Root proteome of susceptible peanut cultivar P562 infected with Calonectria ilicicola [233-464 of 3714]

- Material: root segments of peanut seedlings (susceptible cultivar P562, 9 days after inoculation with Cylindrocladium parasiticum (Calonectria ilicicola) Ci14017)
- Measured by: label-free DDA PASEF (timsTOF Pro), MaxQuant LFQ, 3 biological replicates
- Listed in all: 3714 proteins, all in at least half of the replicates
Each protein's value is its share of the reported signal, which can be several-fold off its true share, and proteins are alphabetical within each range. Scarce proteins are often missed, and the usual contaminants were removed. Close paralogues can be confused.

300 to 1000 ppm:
gene_or_accession	protein_name
RYQ78849.1	12-oxophytodienoate reductase 3
RYQ79001.1	allene oxide cyclase 4, chloroplastic-like
RYQ79138.1	ferredoxin--NADP reductase, root isozyme, chloroplastic
RYQ79185.1	reticuline oxidase-like protein
RYQ81075.1	probable enoyl-CoA hydratase 2, mitochondrial
RYQ81194.1	acidic 27 kDa endochitinase-like
RYQ81205.1	phosphoserine aminotransferase 2, chloroplastic-like
RYQ81428.1	isoflavone reductase homolog
RYQ82451.1	allantoinase
RYQ83435.1	proteasome subunit beta type-5-like
RYQ85680.1	ATP synthase subunit gamma, mitochondrial
RYQ86486.1	glutamate dehydrogenase 1-like
RYQ86853.1	isoliquiritigenin 2-O-methyltransferase-like
RYQ86856.1	isoliquiritigenin 2-O-methyltransferase-like isoform X1
RYQ86902.1	tubulin alpha-3 chain
RYQ86957.1	glutathione S-transferase U12-like
RYQ87499.1	mitochondrial-processing peptidase subunit alpha-like
RYQ90095.1	importin subunit alpha-2-like
RYQ90287.1	translationally-controlled tumor protein homolog
RYQ92735.1	lectin-like
RYQ92819.1	chorismate synthase, chloroplastic-like isoform X2
RYQ93272.1	chalcone--flavonone isomerase 1A-like
RYQ93288.1	glutathione S-transferase DHAR2-like
RYQ93653.1	probable fructose-bisphosphate aldolase 3, chloroplastic
RYQ93720.1	D-3-phosphoglycerate dehydrogenase 1, chloroplastic
RYQ94744.1	probable sarcosine oxidase
RYQ94981.1	mannose-specific lectin alpha chain-like
RYQ96234.1	persulfide dioxygenase ETHE1 homolog, mitochondrial isoform X1
RYQ96586.1	protein DJ-1 homolog B
RYQ96832.1	stem-specific protein TSJT1-like
RYQ98017.1	protein disulfide isomerase-like 1-4
RYQ98392.1	ABC transporter G family member 36-like
RYQ98461.1	phospho-2-dehydro-3-deoxyheptonate aldolase 1, chloroplastic-like
RYQ98742.1	serine hydroxymethyltransferase 1, mitochondrial-like
RYQ99334.1	peroxidase P7-like
RYQ99342.1	U-box domain-containing protein 4-like isoform X1
RYQ99379.1	trans-cinnamate 4-monooxygenase
RYR01935.1	proline--tRNA ligase, cytoplasmic
RYR02571.1	germin-like protein subfamily 1 member 7
RYR03052.1	alcohol dehydrogenase class-3
RYR03156.1	probable mediator of RNA polymerase II transcription subunit 37c
RYR03169.1	soluble inorganic pyrophosphatase 4 isoform X1
RYR04533.1	short-chain type dehydrogenase/reductase-like
RYR05242.1	hydroquinone glucosyltransferase-like
RYR05919.1	12-oxophytodienoate reductase 1-like
RYR05949.1	60S acidic ribosomal protein P0
RYR06019.1	glycine dehydrogenase (decarboxylating), mitochondrial
RYR06399.1	gamma carbonic anhydrase 1, mitochondrial-like
RYR07042.1	miraculin-like
RYR07205.1	isocitrate dehydrogenase
RYR07312.1	probable caffeoyl-CoA O-methyltransferase At4g26220
RYR07377.1	hexokinase-1-like
RYR08328.1	3-oxo-Delta(4,5)-steroid 5-beta-reductase
RYR08844.1	NADPH:quinone oxidoreductase
RYR09103.1	UDP-glycosyltransferase 708D1-like
RYR09738.1	metalloendoproteinase 1-like
RYR10932.1	probable Xaa-Pro aminopeptidase P
RYR11448.1	nitrile-specifier protein 5
RYR11605.1	selenium-binding protein 1
RYR12499.1	stilbene synthase 3-like
RYR12782.1	LOW QUALITY PROTEIN: glucan endo-1,3-beta-glucosidase, basic isoform-like
RYR12843.1	beta-D-xylosidase 1-like
RYR14118.1	glutathionyl-hydroquinone reductase YqjG-like isoform X2
RYR14477.1	adenylosuccinate synthetase 2, chloroplastic-like
RYR15864.1	universal stress protein A-like protein
RYR16837.1	mitochondrial dicarboxylate/tricarboxylate transporter DTC
RYR17220.1	protein SLOW GREEN 1, chloroplastic
RYR17381.1	polygalacturonase inhibitor 2-like
RYR17971.1	mitochondrial outer membrane protein porin of 36 kDa-like
RYR18027.1	glutathione S-transferase U17-like
RYR18142.1	probable nucleoredoxin 1 isoform X1
RYR18184.1	anthranilate phosphoribosyltransferase
RYR18481.1	cysteine synthase, chloroplastic/chromoplastic
RYR18649.1	polyphenol oxidase A1, chloroplastic-like
RYR18861.1	alanine--glyoxylate aminotransferase 2 homolog 1, mitochondrial
RYR19996.1	proteasome subunit beta type-2-B
RYR20253.1	aldehyde dehydrogenase family 7 member A1
RYR20291.1	cinnamoyl-CoA reductase 1-like
RYR20896.1	mitochondrial-processing peptidase subunit alpha-like
RYR21074.1	phosphoenolpyruvate carboxylase, housekeeping isozyme
RYR21197.1	probable NAD(P)H dehydrogenase (quinone) FQR1-like 1
RYR21694.1	sulfite reductase [ferredoxin], chloroplastic
RYR21921.1	putative phosphatidylglycerol/phosphatidylinositol transfer protein DDB_G0282179
RYR22284.1	prohibitin-1, mitochondrial-like
RYR22519.1	lignin-forming anionic peroxidase-like
RYR22756.1	V-type proton ATPase subunit a3
RYR22851.1	dolichyl-diphosphooligosaccharide--protein glycosyltransferase 48 kDa subunit
RYR22859.1	4-hydroxy-3-methylbut-2-enyl diphosphate reductase, chloroplastic
RYR22878.1	9-divinyl ether synthase-like isoform X2
RYR23335.1	lactoylglutathione lyase isoform X1
RYR23562.1	selenium-binding protein 3
RYR25177.1	NADH dehydrogenase [ubiquinone] 1 alpha subcomplex subunit 9, mitochondrial
RYR25810.1	LOW QUALITY PROTEIN: 3-ketoacyl-CoA thiolase 2, peroxisomal-like
RYR26539.1	aldo-keto reductase family 4 member C9-like
RYR27338.1	alpha-mannosidase-like
RYR27943.1	heat shock cognate protein 80-like
RYR28235.1	dipeptidyl peptidase family member 6-like isoform X2
RYR28764.1	UDP-glycosyltransferase 84B2-like
RYR29279.1	peroxisomal acyl-coenzyme A oxidase 1-like
RYR30453.1	acidic mammalian chitinase-like
RYR31846.1	eukaryotic translation initiation factor 5A-2-like
RYR32376.1	T-complex protein 1 subunit theta
RYR32680.1	26S proteasome non-ATPase regulatory subunit 11 homolog
RYR32795.1	omega-amidase, chloroplastic
RYR32828.1	10 kDa chaperonin-like
RYR32935.1	proteasome subunit alpha type-2-A
RYR33015.1	alpha-1,4 glucan phosphorylase L isozyme, chloroplastic/amyloplastic
RYR33170.1	hypersensitive-induced response protein 2
RYR33527.1	aspartate aminotransferase, cytoplasmic
RYR35660.1	BRASSINOSTEROID INSENSITIVE 1-associated receptor kinase 1
RYR35676.1	cationic peroxidase 2-like
RYR35775.1	heat shock 70 kDa protein, mitochondrial
RYR35824.1	pathogenesis-related protein 1-like
RYR35954.1	quinone oxidoreductase PIG3-like
RYR36092.1	probable leucine-rich repeat receptor-like protein kinase At5g49770
RYR36159.1	14-3-3-like protein C
RYR36327.1	ABC transporter C family member 2-like isoform X2
RYR36424.1	peptidyl-prolyl cis-trans isomerase
RYR36490.1	alpha-methyl-mannoside-specific lectin-like
RYR36777.1	2-isopropylmalate synthase 2, chloroplastic-like
RYR36811.1	formate--tetrahydrofolate ligase
RYR37034.1	coatomer subunit delta
RYR37969.1	probable glutathione S-transferase
RYR38591.1	probable sarcosine oxidase
RYR39471.1	aspartic proteinase-like
RYR40259.1	mavicyanin-like
RYR40871.1	pleiotropic drug resistance protein 1-like
RYR40883.1	putative cytochrome c oxidase subunit 5b-like
RYR41623.1	LOW QUALITY PROTEIN: glutamate synthase
RYR42079.1	protein ASPARTIC PROTEASE IN GUARD CELL 2-like
RYR42429.1	adenine phosphoribosyltransferase 1-like
RYR42548.1	endochitinase PR4-like
RYR42875.1	60S ribosomal protein L12
RYR43972.1	proteasome subunit alpha type-3
RYR44040.1	MLP-like protein 34
RYR45016.1	3-isopropylmalate dehydratase large subunit
RYR45828.1	ubiquitin carboxyl-terminal hydrolase 13-like isoform X1
RYR46810.1	trans-resveratrol di-O-methyltransferase-like
RYR47444.1	NADPH--cytochrome P450 reductase
RYR49247.1	glucan 1,3-beta-glucosidase-like
RYR49508.1	40S ribosomal protein SA-like
RYR49905.1	cytochrome c oxidase subunit 6b-1-like
RYR49975.1	concanavalin-A-like
RYR50370.1	LOW QUALITY PROTEIN: ruBisCO large subunit-binding protein subunit beta, chloroplastic-like[Arachis duranensis](predicted)
RYR50462.1	26S protease regulatory subunit 6A homolog
RYR50478.1	trifunctional UDP-glucose 4,6-dehydratase/UDP-4-keto-6-deoxy-D-glucose 3,5-epimerase/UDP-4-keto-L-rhamnose-reductase RHM1
RYR50914.1	60S ribosomal protein L4
RYR51614.1	dirigent protein 22-like
RYR51697.1	polygalacturonase inhibitor-like
RYR51700.1	polygalacturonase inhibitor-like
RYR52015.1	peroxidase 3-like
RYR52336.1	aspartic proteinase-like
RYR52585.1	proteasome subunit beta type-4-like
RYR52636.1	GDP-mannose 3,5-epimerase 2
RYR53339.1	probable aquaporin TIP-type
RYR53616.1	alpha-L-arabinofuranosidase 1-like
RYR53745.1	NADH--cytochrome b5 reductase 1
RYR53947.1	beta-glucosidase BoGH3B-like
RYR54260.1	V-type proton ATPase subunit C
RYR54655.1	2-methylene-furan-3-one reductase-like
RYR55314.1	aspartate--tRNA ligase 2, cytoplasmic
RYR55886.1	probable glucan 1,3-beta-glucosidase A isoform X1
RYR55911.1	glutathione reductase, cytosolic
RYR56210.1	oxalate--CoA ligase isoform X1
RYR56211.1	tubulin beta-1 chain-like
RYR56400.1	protein SRG1-like
RYR56829.1	proteasome subunit beta type-3-A
RYR57625.1	inositol oxygenase 2-like
RYR57913.1	actin-1-like
RYR57916.1	pyruvate kinase, cytosolic isozyme
RYR57933.1	succinyl-CoA ligase
RYR57951.1	21 kDa seed protein-like
RYR58089.1	kunitz-type trypsin inhibitor-like 2 protein
RYR59895.1	hsp70-Hsp90 organizing protein 3-like
RYR59943.1	2,3-dimethylmalate lyase-like isoform X1
RYR60100.1	enoyl-CoA delta isomerase 1, peroxisomal
RYR60116.1	2-oxoglutarate dehydrogenase, mitochondrial-like
RYR60475.1	UDP-glycosyltransferase 83A1-like
RYR60498.1	UDP-glucose 6-dehydrogenase 1
RYR62611.1	pyruvate kinase, cytosolic isozyme
RYR63137.1	60S ribosomal protein L9
RYR63407.1	putative lactoylglutathione lyase
RYR63445.1	beta-glucosidase 46-like isoform X1
RYR63472.1	basic 7S globulin 2-like
RYR63496.1	endo-1,3
RYR63909.1	26S protease regulatory subunit 8 homolog A
RYR64292.1	tetrahydrocannabinolic acid synthase-like
RYR64296.1	40S ribosomal protein S14
RYR64500.1	annexin D2
RYR65100.1	carbonic anhydrase 2-like isoform X1
RYR65274.1	organellar oligopeptidase A, chloroplastic/mitochondrial-like
RYR65545.1	apoptosis inhibitor 5
RYR65714.1	polyphenol oxidase A1, chloroplastic-like
RYR65843.1	LL-diaminopimelate aminotransferase, chloroplastic isoform X1
RYR66295.1	alcohol dehydrogenase
RYR66339.1	staphylococcal nuclease domain-containing protein 1
RYR66601.1	puromycin-sensitive aminopeptidase isoform X1
RYR66645.1	LOW QUALITY PROTEIN: monodehydroascorbate reductase 5, mitochondrial
RYR67450.1	cinnamoyl-CoA reductase 1-like
RYR67874.1	3-hydroxyisobutyryl-CoA hydrolase-like protein 3, mitochondrial isoform X2
RYR68053.1	profilin-1
RYR68305.1	malate dehydrogenase, mitochondrial
RYR69121.1	aconitate hydratase, cytoplasmic
RYR69220.1	putative phosphatidylglycerol/phosphatidylinositol transfer protein DDB_G0282179
RYR69313.1	putative quinone-oxidoreductase homolog, chloroplastic
RYR69587.1	LOW QUALITY PROTEIN: protein EXPORTIN 1A-like
RYR69888.1	L-ascorbate peroxidase 3, peroxisomal
RYR69964.1	alanine--tRNA ligase
RYR70026.1	coatomer subunit gamma-2
RYR70412.1	alpha carbonic anhydrase 7-like
RYR71055.1	vestitone reductase-like
RYR71214.1	isocitrate dehydrogenase
RYR71253.1	thaumatin-like protein 1b
RYR71385.1	40S ribosomal protein S2-2-like
RYR71575.1	external alternative NAD(P)H-ubiquinone oxidoreductase B2, mitochondrial-like
RYR72124.1	3-phosphoshikimate 1-carboxyvinyltransferase 2
RYR72673.1	laccase-7-like
RYR73205.1	cytochrome b5-like
RYR73355.1	probable caffeoyl-CoA O-methyltransferase At4g26220
RYR73599.1	glutathione S-transferase L3-like
RYR75222.1	protein P21-like
RYR75287.1	V-type proton ATPase subunit E-like
RYR75388.1	bifunctional L-3-cyanoalanine synthase/cysteine synthase 1, mitochondrial-like
RYR76148.1	pyrophosphate--fructose 6-phosphate 1-phosphotransferase subunit beta
RYR76252.1	endo-1,3
RYR77065.1	peroxidase 16
RYR77793.1	adenylate kinase 4
RYR77798.1	probable aspartyl aminopeptidase
RYR78449.1	fumarate hydratase 1, mitochondrial isoform X1
RYR78890.1	isoflavone reductase homolog
RYR79091.1	proteasome subunit alpha type-7
RYR79222.1	cytochrome c1-2, heme protein, mitochondrial